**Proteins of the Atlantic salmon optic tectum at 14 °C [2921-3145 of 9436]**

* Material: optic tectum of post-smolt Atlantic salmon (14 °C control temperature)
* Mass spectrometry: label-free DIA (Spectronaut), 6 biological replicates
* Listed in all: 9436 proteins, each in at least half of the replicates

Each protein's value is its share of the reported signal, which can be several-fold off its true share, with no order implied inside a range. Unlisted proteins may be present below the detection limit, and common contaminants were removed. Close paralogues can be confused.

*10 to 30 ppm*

| Gene | Protein id | Description |
| --- | --- | --- |
| afg3l2 | A0A1S3QUI6 | AFG3-like protein 2 |
| ahcyl2 | A0A1S3MYR1 | Adenosylhomocysteinase |
| aldh16a1 | A0A1S3R7N3 | Aldehyde dehydrogenase family 16 member A1 |
| aplp2 | A0A1S3T365 | Amyloid-like protein 2 isoform X1 |
| ARHL2 | B5XG88 | ADP-ribose glycohydrolase ARH3 |
| asmtl | A0A1S3PL08 | N-acetylserotonin O-methyltransferase-like protein isoform X1 |
| BCCIP | B5X3M0 | Protein BCCIP homolog |
| bco2b | K8DWI2 | Beta-carotene oxygenase 2b |
| CB032 | B5XA39 | CB1 cannabinoid receptor-interacting protein 1 |
| cbwd3 | A0A1S3NPQ0 | COBW domain-containing protein 3 isoform X1 |
| CHCH6 | B5XGJ1 | Coiled-coil-helix-coiled-coil-helix domain-containing protein 6 |
| ciapin1-A | B5XEX1 | Anamorsin-A |
| COX7R | B5XFA9 | Cytochrome c oxidase subunit 7A-related protein, mitochondrial-like |
| cssa25h2orf47 | A0A1S3PLG2 | M-AAA protease-interacting protein 1, mitochondrial |
| DHRS1 | B5X8A4 | Dehydrogenase/reductase SDR family member 1 |
| ech1 | A0A1S3NRE4 | Delta(3,5)-Delta(2,4)-dienoyl-CoA isomerase, mitochondrial |
| enpp6 | A0A1S3SV85 | Ectonucleotide pyrophosphatase/phosphodiesterase family member 6 isoform X1 |
| eps8l2 | A0A1S3PE35 | Epidermal growth factor receptor kinase substrate 8-like protein 2 |
| fam107a | A0A1S3LEJ9 | Protein FAM107A isoform X1 |
| fam98b | A0A1S3RBK8 | Protein FAM98B |
| fry | A0A1S3NPM9 | Protein furry homolog isoform X1 |
| gdi2 | B5DG32 | Rab GDP dissociation inhibitor |
| H1X | B9EPK8 | Histone H1x |
| hnrh3 | A0A1S3SRZ7 | Heterogeneous nuclear ribonucleoprotein H3 isoform X1 |
| hoga1 | A0A1S3QEI5 | 4-hydroxy-2-oxoglutarate aldolase, mitochondrial |
| iba57 | A0A1S3LYW9 | Transferase CAF17, mitochondrial |
| IF2A | B5X2W6 | Eukaryotic translation initiation factor 2 subunit 1 |
| ISCA2 | B5XCZ2 | Iron-sulfur cluster assembly 2 homolog, mitochondrial |
| LEG9 | B5X2C9 | Galectin |
| LOC100136447 | Q68S97 | C type lectin receptor B |
| LOC100136579 | A0A1S3M8I4 | Apolipoprotein B-100 isoform X2 |
| LOC100194708 | A0A1S3RDU7 | Aminoacyl tRNA synthase complex-interacting multifunctional protein 1 |
| LOC100196663 | B5DGF0 | Adenosine kinase |
| LOC100286710 | A0A1S3L6W6 | non-specific serine/threonine protein kinase |
| LOC100380658 | A0A1S3NDV9 | calcium/calmodulin-dependent protein kinase |
| LOC100380721 | A0A1S3T3V3 | Mitofusin-1 isoform X1 |
| LOC100380755 | A0A1S3LXB7 | Astrotactin-1 isoform X1 |
| LOC100380756 | A0A1S3KM69 | Carboxylic ester hydrolase |
| LOC100380857 | A0A1S3LDE2 | Protein-arginine deiminase |
| LOC106560671 | A0A1S3KKH7 | Lissencephaly-1 homolog |
| LOC106561375 | A0A1S3KQY3 | Acylglycerol kinase, mitochondrial |
| LOC106561691 | A0A1S3KRX2 | Coiled-coil domain-containing protein 136-like isoform X1 |
| LOC106561749 | A0A1S3KRY0 | Homer protein homolog 2-like |
| LOC106562280 | A0A1S3KV62 | Protein transport protein Sec31A-like isoform X1 |
| LOC106563430 | A0A1S3L0N0 | non-specific serine/threonine protein kinase |
| LOC106564180 | A0A1S3L408 | Small G protein signaling modulator 1-like isoform X1 |
| LOC106564530 | A0A1S3L582 | Interleukin enhancer-binding factor 3-like isoform X1 |
| LOC106564596 | A0A1S3L5J9 | Transmembrane channel-like protein |
| LOC106564657 | A0A1S3L5R2 | Mitochondrial Rho GTPase |
| LOC106565061 | A0A1S3L866 | Dystroglycan 1 |
| LOC106565469 | A0A1S3LBE6 | Extended synaptotagmin-1-like |
| LOC106566465 | A0A1S3LGP7 | Prosaposin receptor GPR37L1-like |
| LOC106566775 | A0A1S3LIH0 | Aminomethyltransferase |
| LOC106567112 | A0A1S3LKR6 | Tyrosine-protein kinase |
| LOC106567382 | A0A1S3LMC1 | Large neutral amino acids transporter small subunit 1-like |
| LOC106567421 | A0A1S3LMB4 | Heterogeneous nuclear ribonucleoprotein H-like isoform X1 |
| LOC106567507 | A0A1S3LMS8 | Gamma-aminobutyric acid receptor subunit beta-2 isoform X1 |
| LOC106567573 | A0A1S3LNV9 | Trafficking protein particle complex subunit 13 |
| LOC106567890 | A0A1S3LQX7 | Kidney mitochondrial carrier protein 1-like isoform X1 |
| LOC106568018 | A0A1S3LRN3 | Ras-related protein Rab-24-like |
| LOC106568504 | A0A1S3LTT1 | Cell cycle and apoptosis regulator protein 2-like |
| LOC106568849 | A0A1S3LW35 | 28S ribosomal protein S2, mitochondrial-like |
| LOC106569594 | A0A1S3M078 | Purine nucleoside phosphorylase |
| LOC106569690 | A0A1S3M0M0 | Calcium-binding mitochondrial carrier protein SCaMC-1-like |
| LOC106570129 | A0A1S3M3I5 | RNA helicase |
| LOC106570323 | A0A1S3M439 | ATP-binding cassette sub-family F member 1-like |
| LOC106570475 | A0A1S3M5J6 | Protein argonaute-2 |
| LOC106570631 | A0A1S3M5W7 | Programmed cell death 6-interacting protein-like |
| LOC106570962 | A0A1S3M7V4 | Iron-sulfur cluster assembly 1 homolog, mitochondrial |
| LOC106571112 | A0A1S3M7W0 | non-specific serine/threonine protein kinase |
| LOC106571286 | A0A1S3M9G2 | Cannabinoid receptor |
| LOC106571450 | A0A1S3MAE6 | Epoxide hydrolase |
| LOC106571626 | A0A1S3MBR2 | Disks large-associated protein 2-like isoform X1 |
| LOC106571806 | A0A1S3MC39 | Wiskott-Aldrich syndrome protein family member |
| LOC106571865 | A0A1S3MCB3 | Membrane-associated guanylate kinase, WW and PDZ domain-containing protein 1-like isoform X1 |
| LOC106571955 | A0A1S3MCV3 | Kinesin heavy chain isoform 5A-like isoform X1 |
| LOC106572208 | A0A1S3MF05 | Nuclease-sensitive element-binding protein 1-like isoform X1 |
| LOC106572271 | A0A1S3MFF2 | cAMP-dependent protein kinase type II-beta regulatory subunit-like isoform X1 |
| LOC106572405 | A0A1S3MG19 | Neurofascin-like isoform X1 |
| LOC106572443 | A0A1S3MFY1 | Synaptophysin-like isoform X1 |
| LOC106572516 | A0A1S3MGB0 | Transcription factor CP2 isoform X1 |
| LOC106573051 | A0A1S3MJ96 | Coiled-coil domain-containing protein 136-like isoform X1 |
| LOC106573818 | A0A1S3MP94 | Calreticulin |
| LOC106574480 | A0A1S3MRK0 | GTP-binding protein Di-Ras1-like |
| LOC106574482 | A0A1S3MRQ2 | Interferon-induced protein 44-like |
| LOC106575483 | A0A1S3MXJ7 | Paralemmin-1-like |
| LOC106576022 | A0A1S3MZX9 | Serine-threonine kinase receptor-associated protein-like |
| LOC106576070 | A0A1S3MYT8 | Non-muscle caldesmon-like isoform X1 |
| LOC106576940 | A0A1S3N397 | PDZ domain-containing protein 8-like |
| LOC106577009 | A0A1S3N465 | Phosphatidylinositol 3,4,5-trisphosphate 3-phosphatase and dual-specificity protein phosphatase PTEN |
| LOC106578109 | A0A1S3N9T7 | Sodium/calcium exchanger 1-like |
| LOC106578631 | A0A1S3NCD6 | Uncharacterized protein isoform X1 |
| LOC106578653 | A0A1S3NCJ1 | Striatin-like |
| LOC106578663 | A0A1S3NCL9 | Protein CDV3 homolog |
| LOC106578745 | A0A1S3ND03 | Nidogen-1-like isoform X1 |
| LOC106579107 | A0A1S3NFF7 | Phosphoinositide phospholipase C |
| LOC106579615 | A0A1S3NIF5 | Polyadenylate-binding protein 2-like isoform X1 |
| LOC106579923 | A0A1S3NK67 | Ectonucleoside triphosphate diphosphohydrolase 3-like |
| LOC106579938 | A0A1S3NK91 | Malectin-like |
| LOC106580095 | A0A1S3NLC6 | Nucleoside diphosphate-linked moiety X motif 17 |
| LOC106580328 | A0A1S3NNB3 | RNA-binding protein EWS-like isoform X1 |
| LOC106580422 | A0A1S3NNH7 | Tricarboxylate transport protein, mitochondrial-like |
| LOC106580464 | A0A1S3NPB1 | Serine/threonine-protein phosphatase PGAM5, mitochondrial-like |
| LOC106580533 | A0A1S3NPR6 | Tenascin-like isoform X1 |
| LOC106580773 | A0A1S3NQH4 | Hyaluronan and proteoglycan link protein 2-like |
| LOC106580974 | A0A1S3NRK6 | Spartin-like isoform X1 |
| LOC106581192 | A0A1S3NT15 | Calfacilitin-like |
| LOC106581512 | A0A1S3NUK1 | Aldehyde dehydrogenase |
| LOC106581674 | A0A1S3NVD9 | Poly(RC)-binding protein 3 isoform X1 |
| LOC106581996 | A0A1S3NXG3 | Type I inositol 3,4-bisphosphate 4-phosphatase-like |
| LOC106582132 | A0A1S3NYB2 | ATP-dependent (S)-NAD(P)H-hydrate dehydratase |
| LOC106582306 | A0A1S3NZM9 | Signal transducing adapter molecule 2-like |
| LOC106582368 | A0A1S3NZV1 | Ras-related protein Rab-5B-like |
| LOC106582848 | A0A1S3P2T2 | Contactin-3-like isoform X1 |
| LOC106582863 | A0A1S3P2M8 | Inositol 1,4,5-trisphosphate receptor |
| LOC106582892 | A0A1S3P344 | Sodium/hydrogen exchanger |
| LOC106582990 | A0A1S3P3C6 | Eukaryotic translation initiation factor 4 gamma 3-like isoform X1 |
| LOC106583443 | A0A1S3P657 | Inter-alpha-trypsin inhibitor heavy chain H3-like isoform X1 |
| LOC106583531 | A0A1S3P6X7 | Calcium/calmodulin-dependent protein kinase type 1-like isoform X1 |
| LOC106583746 | A0A1S3P827 | Dedicator of cytokinesis protein 3-like isoform X1 |
| LOC106584040 | A0A1S3P9V2 | Tetratricopeptide repeat protein 4-like |
| LOC106584134 | A0A1S3PAB6 | Leucine-rich repeat-containing protein 16B-like isoform X1 |
| LOC106584191 | A0A1S3PAK3 | Aquaporin-4-like isoform X1 |
| LOC106584278 | A0A1S3PAZ6 | Peroxiredoxin-6 |
| LOC106584329 | A0A1S3PBE8 | FAS-associated factor 1-like isoform X1 |
| LOC106584742 | A0A1S3PDK0 | Guanine nucleotide-binding protein subunit beta-5-like |
| LOC106585027 | A0A1S3PF59 | Ras-related protein Rab-3 |
| LOC106585386 | A0A1S3PH63 | 28S ribosomal protein S30, mitochondrial-like |
| LOC106585643 | A0A1S3PIP9 | Beta-2-glycoprotein 1 |
| LOC106586164 | A0A1S3PMK9 | Striatin-like isoform X1 |
| LOC106586208 | A0A1S3PM27 | Peptidyl-prolyl cis-trans isomerase G-like |
| LOC106586955 | A0A1S3PR61 | Protein FAM126B-like |
| LOC106587203 | A0A1S3PSY0 | AMP deaminase |
| LOC106587349 | A0A1S3PTY0 | Ubiquitin carboxyl-terminal hydrolase |
| LOC106587369 | A0A1S3PU31 | ER membrane protein complex subunit 8-like |
| LOC106588346 | A0A1S3PZR7 | RNA helicase |
| LOC106588405 | A0A1S3PYN9 | E3 ubiquitin/ISG15 ligase TRIM25-like |
| LOC106588577 | A0A1S3PZQ9 | Type-4 ice-structuring protein-like |
| LOC106588749 | A0A1S3Q296 | peptidylprolyl isomerase |
| LOC106589298 | A0A1S3Q3L8 | Vesicle-fusing ATPase |
| LOC106590485 | A0A1S3QAM7 | Acyl-coenzyme A thioesterase 9, mitochondrial-like isoform X1 |
| LOC106591672 | A0A1S3QEJ9 | Probable cationic amino acid transporter |
| LOC106592068 | A0A1S3QFV1 | Vacuolar protein sorting-associated protein 16 homolog |
| LOC106592272 | A0A1S3QGD2 | Ryanodine receptor 2-like |
| LOC106593600 | A0A1S3QKB8 | Poly(A)-specific ribonuclease PARN |
| LOC106593712 | A0A1S3QME5 | OX-2 membrane glycoprotein-like |
| LOC106594301 | A0A1S3QME6 | ADP-ribosylation factor GTPase-activating protein 2-like isoform X1 |
| LOC106595509 | A0A1S3QRM5 | 2-hydroxyacylsphingosine 1-beta-galactosyltransferase-like |
| LOC106595560 | A0A1S3QSN5 | mannosyl-glycoprotein endo-beta-N-acetylglucosaminidase |
| LOC106596204 | A0A1S3QSF9 | Glutamate receptor ionotropic, NMDA 2A-like |
| LOC106596289 | A0A1S3QSP3 | 40S ribosomal protein S8 |
| LOC106596444 | A0A1S3QT03 | Adenylate kinase isoenzyme 1-like |
| LOC106599337 | A0A1S3R1H5 | Disks large-associated protein 1-like isoform X1 |
| LOC106599513 | A0A1S3R2A0 | Neuropilin-1a-like |
| LOC106601358 | A0A1S3R9G2 | Lipid phosphate phosphatase-related protein type 5-like isoform X1 |
| LOC106601547 | A0A1S3RAC6 | Nucleobindin-1-like |
| LOC106601569 | A0A1S3RB44 | Syntaxin-binding protein 6-like isoform X1 |
| LOC106602191 | A0A1S3RCU2 | phosphatidylinositol-3-phosphatase |
| LOC106602719 | A0A1S3RGW1 | RNA helicase |
| LOC106602960 | A0A1S3RGS4 | Ras-related protein Rab-39B-like |
| LOC106603050 | A0A1S3RHF0 | Transgelin-3-like |
| LOC106603076 | A0A1S3RIS1 | APC membrane recruitment protein 2-like |
| LOC106603165 | A0A1S3RJC9 | Cofilin-2-like isoform X2 |
| LOC106604451 | A0A1S3RRU2 | Protocadherin-19-like isoform X1 |
| LOC106604630 | A0A1S3RRI5 | Complexin-1-like |
| LOC106604740 | A0A1S3RSA7 | Phospholipid-transporting ATPase |
| LOC106605518 | A0A1S3RY24 | Phosphatidylinositide phosphatase SAC1-A-like |
| LOC106605689 | A0A1S3RXT3 | Apolipoprotein Eb-like |
| LOC106605745 | A0A1S3RYV3 | Myosin-10-like |
| LOC106606105 | A0A1S3RZS7 | Transmembrane protein 245-like |
| LOC106606337 | A0A1S3S0I2 | Neuronal-specific septin-3-like |
| LOC106606559 | A0A1S3S297 | TOM1-like protein 2 |
| LOC106607273 | A0A1S3S5G1 | SH3 and cysteine-rich domain-containing protein 2-like |
| LOC106608069 | A0A1S3SA62 | Otoferlin-like |
| LOC106608118 | A0A1S3SAE0 | non-specific serine/threonine protein kinase |
| LOC106608122 | A0A1S3SAI0 | Protein FAM49A-like isoform X1 |
| LOC106608255 | A0A1S3SB67 | ER membrane protein complex subunit 7 |
| LOC106608996 | A0A1S3SEM6 | Kinesin light chain |
| LOC106609217 | A0A1S3SFV1 | Diacylglycerol kinase |
| LOC106609358 | A0A1S3SGX8 | Cold shock domain-containing protein C2-like |
| LOC106609735 | A0A1S3SIM9 | Membrane-associated progesterone receptor component 1-like |
| LOC106609967 | A0A1S3SJJ6 | Ribosomal protein S6 kinase |
| LOC106610975 | A0A1S3SPD2 | Protein phosphatase 1A-like isoform X1 |
| LOC106611228 | A0A1S3SQS4 | Sorting nexin |
| LOC106611318 | A0A1S3SR86 | Syntaxin-binding protein 5-like isoform X1 |
| LOC106611847 | A0A1S3SUA1 | Protocadherin alpha-8-like |
| LOC106611852 | A0A1S3SUB9 | Protocadherin gamma-A11-like |
| LOC106612814 | A0A1S3SZN6 | Flotillin |
| LOC106612856 | A0A1S3SZZ0 | NAD(+) hydrolase SARM1 |
| LOC106613122 | A0A1S3T1U3 | Secretogranin-2-like |
| LOC106613347 | A0A1S3T2Z1 | ryanodine receptor 1-like |
| LSM6 | B9EL52 | U6 snRNA-associated Sm-like protein LSm6 |
| mapre1 | B5DG69 | Microtubule-associated protein RP/EB family member 1 |
| mblac1 | A0A1S3N8P4 | Metallo-beta-lactamase domain-containing protein 1 |
| mlc1 | A0A1S3MLJ2 | Membrane protein MLC1 |
| mtfr1l | A0A1S3L118 | Mitochondrial fission regulator |
| mtus2 | A0A1S3NV65 | Microtubule-associated tumor suppressor candidate 2 |
| nudt2 | A0A1S3P609 | Bis(5'-nucleosyl)-tetraphosphatase [asymmetrical] |
| opa3 | A0A1S3T329 | Optic atrophy 3 protein |
| pla2g6 | A0A1S3QDT1 | phospholipase A2 |
| RBBP9 | B5XBC8 | Retinoblastoma-binding protein 9 |
| RL14 | B5X7I1 | 60S ribosomal protein L14 |
| RM21 | B5X6C3 | 39S ribosomal protein L21, mitochondrial |
| rpl19 | A0A1S3NFD4 | Ribosomal protein L19 |
| rpl34 | B5DGH5 | 60S ribosomal protein L34 |
| RS21 | B5XGU1 | 40S ribosomal protein S21 |
| scfd1 | A0A1S3RBD1 | Sec1 family domain-containing protein 1 |
| scn4b | A0A1S3SZ89 | Sodium channel subunit beta-4 isoform X1 |
| selu | A0A1S2X8A4 | Selenoprotein U |
| SF3A3 | B5X1D0 | Splicing factor 3A subunit 3 |
| SIRT2 | C0HBJ1 | NAD-dependent protein deacetylase |
| SYFA | B5X2Q7 | phenylalanine--tRNA ligase |
| SYLC | C0H907 | leucine--tRNA ligase |
| tapbp | Q0ZHH3 | TAP binding protein isoform X1 |
| THIO | B5X6M7 | Thioredoxin |
| tpd52 | A0A1S3Q143 | Tumor protein D52 isoform X1 |
| tsg101 | A0A1S3KL34 | Tumor susceptibility gene 101 protein |
| txnrd2 | A0A1S3PFB6 | thioredoxin-disulfide reductase |
| uba3 | A0A1S3P3D3 | NEDD8-activating enzyme E1 catalytic subunit |
| UCHL3 | B9EPR5 | Ubiquitin carboxyl-terminal hydrolase |
| unc45a | A0A1S3MKZ4 | Protein unc-45 homolog A |
| vps51 | A0A1S3L0D8 | Vacuolar protein sorting-associated protein 51 homolog |
| wdr41 | A0A1S3LT54 | WD repeat-containing protein 41 isoform X1 |
| WDR68 | B5X363 | DDB1- and CUL4-associated factor 7-like |
| YK002 | B5XEV7 | Fibronectin type-III domain-containing protein UNQ728/PRO1410 homolog |